Title: Indolylmethyl glucosinolate

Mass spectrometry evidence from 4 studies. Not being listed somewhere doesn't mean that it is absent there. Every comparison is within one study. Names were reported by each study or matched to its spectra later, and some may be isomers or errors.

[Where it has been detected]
• whole plant (Arabidopsis thaliana) | 1 study
• broccoli (Brassica oleracea) | 1 study
• leaf (Brassica oleracea) | 1 study
• Brussels sprout (Brassica oleracea) | 1 study
• mixed tissues (Carica papaya) | 1 study